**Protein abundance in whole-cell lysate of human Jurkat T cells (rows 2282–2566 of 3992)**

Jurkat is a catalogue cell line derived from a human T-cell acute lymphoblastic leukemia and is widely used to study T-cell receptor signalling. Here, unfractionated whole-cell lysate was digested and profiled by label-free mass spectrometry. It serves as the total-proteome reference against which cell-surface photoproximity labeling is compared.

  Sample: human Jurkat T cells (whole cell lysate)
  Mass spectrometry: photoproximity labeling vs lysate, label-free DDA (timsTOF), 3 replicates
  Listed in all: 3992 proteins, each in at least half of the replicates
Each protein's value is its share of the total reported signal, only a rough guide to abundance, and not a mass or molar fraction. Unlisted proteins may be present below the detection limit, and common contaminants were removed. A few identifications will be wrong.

U3 small nucleolar ribonucleoprotein protein IMP4 (IMP4): 54 ppm; Serine/threonine-protein kinase PLK1 (PLK1): 54 ppm; Transcriptional repressor protein YY1 (YY1): 54 ppm; Gephyrin (GPHN): 54 ppm; S-adenosylhomocysteine hydrolase-like protein 1 (AHCYL1): 54 ppm; Complex I assembly factor TIMMDC1, mitochondrial (TIMMDC1): 54 ppm; Mitochondrial import inner membrane translocase subunit Tim23 (TIMM23): 54 ppm; RNA-binding protein 5 (RBM5): 54 ppm; Protein TMED8 (TMED8): 53 ppm; Chitinase-3-like protein 2 (CHI3L2): 53 ppm; Vacuolar protein sorting-associated protein 16 homolog (VPS16): 53 ppm; Guanine nucleotide-binding protein-like 3-like protein (GNL3L): 53 ppm; WW domain-containing adapter protein with coiled-coil (WAC): 53 ppm; DNA excision repair protein ERCC-6-like (ERCC6L): 53 ppm; Probable ATP-dependent RNA helicase DDX49 (DDX49): 53 ppm; Beta-soluble NSF attachment protein (NAPB): 53 ppm; TBC1 domain family member 10B (TBC1D10B): 53 ppm; Protein dpy-30 homolog (DPY30): 53 ppm; Mitotic spindle assembly checkpoint protein MAD2A (MAD2L1): 53 ppm; Cytochrome c1, heme protein, mitochondrial (CYC1): 53 ppm; Kinesin-like protein KIF20B (KIF20B): 53 ppm; Large ribosomal subunit protein mL53 (MRPL53): 53 ppm; Polynucleotide 5'-hydroxyl-kinase NOL9 (NOL9): 53 ppm; Mitochondrial dicarboxylate carrier (SLC25A10): 53 ppm; Large ribosomal subunit protein mL43 (MRPL43): 53 ppm; Beta-centractin (ACTR1B): 53 ppm.
BRISC and BRCA1-A complex member 1 (BABAM1): 53 ppm; Aurora kinase B (AURKB): 53 ppm; Ethanolamine-phosphate cytidylyltransferase (PCYT2): 53 ppm; Nucleoporin SEH1 (SEH1L): 52 ppm; Lysine-specific demethylase 2A (KDM2A): 52 ppm; Inhibitor of nuclear factor kappa-B kinase subunit alpha (CHUK): 52 ppm; Ubiquitin carboxyl-terminal hydrolase 47 (USP47): 52 ppm; Large ribosomal subunit protein bL9m (MRPL9): 52 ppm; Protein furry homolog-like (FRYL): 52 ppm; Mucin-19 (MUC19): 52 ppm; ER membrane protein complex subunit 4 (EMC4): 52 ppm; Translation machinery-associated protein 16 (TMA16): 52 ppm; Protein mono-ADP-ribosyltransferase PARP14 (PARP14): 52 ppm; Golgi phosphoprotein 3 (GOLPH3): 52 ppm; Large ribosomal subunit protein uL13m (MRPL13): 52 ppm; Proteasome adapter and scaffold protein ECM29 (ECPAS): 52 ppm; Polypeptide N-acetylgalactosaminyltransferase 1 (GALNT1): 52 ppm; Isovaleryl-CoA dehydrogenase, mitochondrial (IVD): 52 ppm; DNA-directed RNA polymerase I subunit RPA49 (POLR1E): 52 ppm; Inner centromere protein (INCENP): 52 ppm; ADP-ribosylation factor 4 (ARF4): 52 ppm; SAP30-binding protein (SAP30BP): 52 ppm; Protein SCAF11 (SCAF11): 52 ppm; Ras GTPase-activating-like protein IQGAP2 (IQGAP2): 52 ppm; Casein kinase II subunit alpha (CSNK2A1): 52 ppm; Ribonucleases P/MRP protein subunit POP1 (POP1): 52 ppm.
Ubiquitin-fold modifier-conjugating enzyme 1 (UFC1): 52 ppm; Gamma-parvin (PARVG): 52 ppm; Lysine-specific demethylase 3B (KDM3B): 52 ppm; tRNA (guanine(27)-N(2))-dimethyltransferase (TRMT1L): 51 ppm; WD repeat-containing protein 44 (WDR44): 51 ppm; Acetyl-CoA carboxylase 1 (ACACA): 51 ppm; NADH dehydrogenase [ubiquinone] iron-sulfur protein 8, mitochondrial (NDUFS8): 51 ppm; Protein Hook homolog 3 (HOOK3): 51 ppm; Deoxyribose-phosphate aldolase (DERA): 51 ppm; Dipeptidyl peptidase 9 (DPP9): 51 ppm; Heterogeneous nuclear ribonucleoprotein L-like (HNRNPLL): 51 ppm; Erlin-2 (ERLIN2): 51 ppm; Serine/threonine-protein phosphatase PP1-gamma catalytic subunit (PPP1CC): 51 ppm; Integrator complex subunit 1 (INTS1): 51 ppm; Methionine--tRNA ligase, mitochondrial (MARS2): 51 ppm; Vesicle-associated membrane protein 5 (VAMP5): 51 ppm; Anaphase-promoting complex subunit 7 (ANAPC7): 51 ppm; CDGSH iron-sulfur domain-containing protein 2 (CISD2): 51 ppm; Tumor susceptibility gene 101 protein (TSG101): 51 ppm; Condensin-2 complex subunit G2 (NCAPG2): 51 ppm; Polyadenylate-binding protein-interacting protein 2 (PAIP2): 51 ppm; RAB7A-interacting MON1-CCZ1 complex subunit 1 (RIMOC1): 51 ppm; Chitinase domain-containing protein 1 (CHID1): 50 ppm; Serine/threonine-protein phosphatase 4 catalytic subunit (PPP4C): 50 ppm; UDP-glucose 6-dehydrogenase (UGDH): 50 ppm; Selenoprotein F (SELENOF): 50 ppm.
Nibrin (NBN): 50 ppm; SURP and G-patch domain-containing protein 2 (SUGP2): 50 ppm; ATPase WRNIP1 (WRNIP1): 50 ppm; Centrosomal protein of 41 kDa (CEP41): 50 ppm; Acyl-protein thioesterase 2 (LYPLA2): 50 ppm; Sec1 family domain-containing protein 1 (SCFD1): 50 ppm; Bifunctional coenzyme A synthase (COASY): 50 ppm; G patch domain-containing protein 4 (GPATCH4): 50 ppm; Serine/threonine-protein kinase 24 (STK24): 50 ppm; Pre-mRNA-splicing factor 38A (PRPF38A): 50 ppm; Beta-arrestin-2 (ARRB2): 50 ppm; Small ribosomal subunit protein bS1m (MRPS28): 50 ppm; Bromodomain-containing protein 4 (BRD4): 49 ppm; Integrator complex subunit 3 (INTS3): 49 ppm; Cyclin-dependent kinase 2-associated protein 1 (CDK2AP1): 49 ppm; Testis-specific Y-encoded-like protein 5 (TSPYL5): 49 ppm; Splicing regulator SDE2 (SDE2): 49 ppm; Ubiquitin conjugation factor E4 A (UBE4A): 49 ppm; Catenin alpha-1 (CTNNA1): 49 ppm; Endonuclease domain-containing 1 protein (ENDOD1): 49 ppm; U6 snRNA-associated Sm-like protein LSm4 (LSM4): 49 ppm; Probable ATP-dependent RNA helicase DDX52 (DDX52): 49 ppm; Large ribosomal subunit protein mL54 (MRPL54): 49 ppm; Glycogenin-1 (GYG1): 49 ppm; Lipoma-preferred partner (LPP): 49 ppm; Actin-binding protein WASF1 (WASF1): 49 ppm.
COMM domain-containing protein 6 (COMMD6): 49 ppm; Ran-binding protein 9 (RANBP9): 49 ppm; Protein THEM6 (THEM6): 49 ppm; Leucine-rich repeat-containing protein 58 (LRRC58): 49 ppm; Adenylyltransferase and sulfurtransferase MOCS3 (MOCS3): 49 ppm; Golgi-associated plant pathogenesis-related protein 1 (GLIPR2): 49 ppm; Elongin-A (ELOA): 49 ppm; BAG family molecular chaperone regulator 4 (BAG4): 49 ppm; Peroxiredoxin-like 2A (PRXL2A): 48 ppm; Protein FAM50A (FAM50A): 48 ppm; Centromere protein F (CENPF): 48 ppm; Signal recognition particle 19 kDa protein (SRP19): 48 ppm; Peptidyl-prolyl cis-trans isomerase H (PPIH): 48 ppm; Ubiquitin-conjugating enzyme E2 G1 (UBE2G1): 48 ppm; Meiotic nuclear division protein 1 homolog (MND1): 48 ppm; ESF1 homolog (ESF1): 48 ppm; ER membrane protein complex subunit 2 (EMC2): 48 ppm; Serine palmitoyltransferase 2 (SPTLC2): 48 ppm; Nuclear inhibitor of protein phosphatase 1 (PPP1R8): 48 ppm; Histone acetyltransferase KAT7 (KAT7): 48 ppm; Phosphatidylinositol transfer protein alpha isoform (PITPNA): 48 ppm; Nucleoside diphosphate kinase homolog 7 (NME7): 48 ppm; RNA N(6)-adenosine-methyltransferase METTL16 (METTL16): 48 ppm; CCR4-NOT transcription complex subunit 2 (CNOT2): 48 ppm; Tetratricopeptide repeat protein 4 (TTC4): 48 ppm; Glycolipid transfer protein (GLTP): 48 ppm.
Polyamine-modulated factor 1 (PMF1): 48 ppm; Adipocyte plasma membrane-associated protein (APMAP): 48 ppm; Integral membrane protein 2A (ITM2A): 48 ppm; U4/U6.U5 small nuclear ribonucleoprotein 27 kDa protein (SNRNP27): 48 ppm; Protein ELYS (AHCTF1): 48 ppm; BAG family molecular chaperone regulator 1 (BAG1): 48 ppm; PCNA-associated factor (PCLAF): 48 ppm; Ribose-phosphate pyrophosphokinase 1 (PRPS1): 48 ppm; Evolutionarily conserved signaling intermediate in Toll pathway, mitochondrial (ECSIT): 48 ppm; Cyclin-dependent kinase 9 (CDK9): 47 ppm; Transforming acidic coiled-coil-containing protein 1 (TACC1): 47 ppm; Origin recognition complex subunit 3 (ORC3): 47 ppm; Ubiquitin carboxyl-terminal hydrolase 22 (USP22): 47 ppm; SH2/SH3 adapter protein NCK1 (NCK1): 47 ppm; Ubiquitin carboxyl-terminal hydrolase 13 (USP13): 47 ppm; Sodium bicarbonate cotransporter 3 (SLC4A7): 47 ppm; Mitogen-activated protein kinase 3 (MAPK3): 47 ppm; MICOS complex subunit MIC26 (APOO): 47 ppm; cAMP-dependent protein kinase type II-beta regulatory subunit (PRKAR2B): 47 ppm; AP-3 complex subunit beta-1 (AP3B1): 47 ppm; Alpha/beta hydrolase domain-containing protein 17B (ABHD17B): 47 ppm; Protein NipSnap homolog 3A (NIPSNAP3A): 47 ppm; Dolichyl-diphosphooligosaccharide--protein glycosyltransferase subunit MAGT1 (MAGT1): 47 ppm; Ras-related protein Rab-6A (RAB6A): 47 ppm; Fatty acid CoA ligase Acsl3 (ACSL3): 47 ppm; Lysosomal protective protein (CTSA): 47 ppm.
Ubiquitin-conjugating enzyme E2 C (UBE2C): 47 ppm; dCTP pyrophosphatase 1 (DCTPP1): 47 ppm; Inner nuclear membrane protein Man1 (LEMD3): 47 ppm; Mothers against decapentaplegic homolog 3 (SMAD3): 47 ppm; Dynamin-like GTPase OPA1, mitochondrial (OPA1): 47 ppm; Death-inducer obliterator 1 (DIDO1): 47 ppm; GTPase IMAP family member 7 (GIMAP7): 47 ppm; Serine/threonine-protein phosphatase 2A activator (PTPA): 47 ppm; BRO1 domain-containing protein BROX (BROX): 47 ppm; Target of Myb1 membrane trafficking protein (TOM1): 46 ppm; Probable ATP-dependent RNA helicase DDX10 (DDX10): 46 ppm; UDP-N-acetylglucosamine--peptide N-acetylglucosaminyltransferase 110 kDa subunit (OGT): 46 ppm; RNA-binding protein 26 (RBM26): 46 ppm; Influenza virus NS1A-binding protein (IVNS1ABP): 46 ppm; Double-stranded RNA-binding protein Staufen homolog 2 (STAU2): 46 ppm; Integrator complex subunit 7 (INTS7): 46 ppm; Small ribosomal subunit protein uS10m (MRPS10): 46 ppm; Beta-hexosaminidase subunit alpha (HEXA): 46 ppm; Charged multivesicular body protein 7 (CHMP7): 46 ppm; Tyrosine-protein phosphatase non-receptor type 1 (PTPN1): 46 ppm; TATA-binding protein-associated factor 172 (BTAF1): 46 ppm; Ribosome production factor 1 (RPF1): 46 ppm; Ubiquitin-conjugating enzyme E2 T (UBE2T): 46 ppm; Sperm-associated antigen 5 (SPAG5): 46 ppm; Rho GTPase-activating protein 45 (ARHGAP45): 46 ppm; Protein PAXX (PAXX): 46 ppm.
Protein SHQ1 homolog (SHQ1): 46 ppm; Protein HGH1 homolog (HGH1): 46 ppm; Putative lipid scramblase CLPTM1 (CLPTM1): 46 ppm; Genetic suppressor element 1 (GSE1): 46 ppm; Diphosphomevalonate decarboxylase (MVD): 46 ppm; Guanylate kinase (GUK1): 45 ppm; NF-kappa-B essential modulator (IKBKG): 45 ppm; Large ribosomal subunit protein uL29m (MRPL47): 45 ppm; Ribonuclease P protein subunit p30 (RPP30): 45 ppm; Plasminogen receptor (KT) (PLGRKT): 45 ppm; 3'-5' exoribonuclease 1 (ERI1): 45 ppm; Inosine-5'-monophosphate dehydrogenase 1 (IMPDH1): 45 ppm; Proteasome subunit beta type-6 (PSMB6): 45 ppm; Pyridoxine-5'-phosphate oxidase (PNPO): 45 ppm; IST1 homolog (IST1): 45 ppm; ADP-ribosylation factor-binding protein GGA1 (GGA1): 45 ppm; Signal peptidase complex subunit 3 (SPCS3): 45 ppm; ATPase family AAA domain-containing protein 3A (ATAD3A): 45 ppm; Medium-chain acyl-CoA ligase ACSF2, mitochondrial (ACSF2): 45 ppm; Guanine nucleotide-binding protein subunit alpha-13 (GNA13): 45 ppm; Origin recognition complex subunit 4 (ORC4): 45 ppm; Exocyst complex component 8 (EXOC8): 45 ppm; Protein unc-45 homolog A (UNC45A): 45 ppm; Glutathione S-transferase 3, mitochondrial (MGST3): 45 ppm; N-alpha-acetyltransferase 20 (NAA20): 45 ppm; Actin nucleation-promoting factor WAS (WAS): 45 ppm.
Sodium-coupled neutral amino acid symporter 2 (SLC38A2): 45 ppm; Regulator of microtubule dynamics protein 1 (RMDN1): 45 ppm; Ankyrin repeat domain-containing protein 17 (ANKRD17): 45 ppm; KH domain-containing, RNA-binding, signal transduction-associated protein 3 (KHDRBS3): 45 ppm; Epidermal growth factor receptor substrate 15 (EPS15): 45 ppm; Ubiquitin carboxyl-terminal hydrolase 9X (USP9X): 45 ppm; Transcription factor ETV6 (ETV6): 45 ppm; Stromal membrane-associated protein 2 (SMAP2): 45 ppm; FYVE, RhoGEF and PH domain-containing protein 3 (FGD3): 45 ppm; Pre-mRNA-processing factor 17 (CDC40): 44 ppm; Large ribosomal subunit protein mL48 (MRPL48): 44 ppm; Zinc finger protein Helios (IKZF2): 44 ppm; Coiled-coil domain-containing protein 43 (CCDC43): 44 ppm; 26S proteasome non-ATPase regulatory subunit 4 (PSMD4): 44 ppm; CAAX prenyl protease 1 homolog (ZMPSTE24): 44 ppm; Cytosolic 5'-nucleotidase 3A (NT5C3A): 44 ppm; Polyadenylate-binding protein-interacting protein 1 (PAIP1): 44 ppm; HAUS augmin-like complex subunit 4 (HAUS4): 44 ppm; Kinesin-like protein KIF15 (KIF15): 44 ppm; Disks large-associated protein 5 (DLGAP5): 44 ppm; Kinesin-like protein KIF22 (KIF22): 44 ppm; Protein phosphatase 1F (PPM1F): 44 ppm; Zinc finger protein 217 (ZNF217): 44 ppm; TGF-beta-activated kinase 1 and MAP3K7-binding protein 1 (TAB1): 44 ppm; Small ribosomal subunit protein uS5m (MRPS5): 44 ppm; Lysosomal Pro-X carboxypeptidase (PRCP): 44 ppm.
Protein MEMO1 (MEMO1): 44 ppm; Glutathione-specific gamma-glutamylcyclotransferase 2 (CHAC2): 44 ppm; Golgi SNAP receptor complex member 1 (GOSR1): 44 ppm; Mitochondrial import receptor subunit TOM7 homolog (TOMM7): 44 ppm; Oxysterol-binding protein-related protein 3 (OSBPL3): 44 ppm; Phosphatidylinositol-binding clathrin assembly protein (PICALM): 44 ppm; Breakpoint cluster region protein (BCR): 44 ppm; DNA methyltransferase 1-associated protein 1 (DMAP1): 43 ppm; V-type proton ATPase subunit D (ATP6V1D): 43 ppm; GTP-binding protein Rheb (RHEB): 43 ppm; Pleckstrin homology domain-containing family F member 1 (PLEKHF1): 43 ppm; Disco-interacting protein 2 homolog B (DIP2B): 43 ppm; Heterogeneous nuclear ribonucleoprotein H2 (HNRNPH2): 43 ppm; Protein strawberry notch homolog 1 (SBNO1): 43 ppm; Poly(ADP-ribose) glycohydrolase (PARG): 43 ppm; Trafficking protein particle complex subunit 4 (TRAPPC4): 43 ppm; GTP:AMP phosphotransferase AK3, mitochondrial (AK3): 43 ppm; Oxaloacetate tautomerase FAHD2A, mitochondrial (FAHD2A): 43 ppm; Vacuolar protein sorting-associated protein 28 homolog (VPS28): 43 ppm; UDP-glucose 4-epimerase (GALE): 43 ppm; Translocation protein SEC63 homolog (SEC63): 43 ppm; Ceramide synthase 2 (CERS2): 43 ppm; H/ACA ribonucleoprotein complex non-core subunit NAF1 (NAF1): 43 ppm; E3 ubiquitin-protein ligase ARIH2 (ARIH2): 43 ppm; Exosome complex component RRP42 (EXOSC7): 43 ppm; E3 ubiquitin-protein ligase UBR1 (UBR1): 43 ppm.
N-alpha-acetyltransferase 25, NatB auxiliary subunit (NAA25): 43 ppm; RNA polymerase II-associated protein 1 (RPAP1): 43 ppm; Cytokine receptor common subunit gamma (IL2RG): 43 ppm; Endophilin-B1 (SH3GLB1): 43 ppm; EKC/KEOPS complex subunit TP53RK (TP53RK): 43 ppm; Immunoglobulin lambda-like polypeptide 1 (IGLL1): 43 ppm; Tyrosine-protein phosphatase non-receptor type 23 (PTPN23): 43 ppm; Gem-associated protein 4 (GEMIN4): 43 ppm; Ras-related protein Rab-5B (RAB5B): 43 ppm; Phosphatidylinositol 3-kinase regulatory subunit alpha (PIK3R1): 43 ppm; Solute carrier family 35 member E1 (SLC35E1): 43 ppm; Solute carrier family 12 member 2 (SLC12A2): 42 ppm; NmrA-like family domain-containing protein 1 (NMRAL1): 42 ppm; Nischarin (NISCH): 42 ppm; RNA-binding protein FXR2 (FXR2): 42 ppm; Cell division cycle protein 16 homolog (CDC16): 42 ppm; DDB1- and CUL4-associated factor 1 (DCAF1): 42 ppm; Forkhead box protein J3 (FOXJ3): 42 ppm; Integrator complex subunit 4 (INTS4): 42 ppm; Sorting nexin-27 (SNX27): 42 ppm; Glycerol-3-phosphate phosphatase (PGP): 42 ppm; COMM domain-containing protein 1 (COMMD1): 42 ppm; Ras-related protein Rab-1A (RAB1A): 42 ppm; Protein NipSnap homolog 2 (NIPSNAP2): 42 ppm; Large ribosomal subunit protein mL41 (MRPL41): 42 ppm.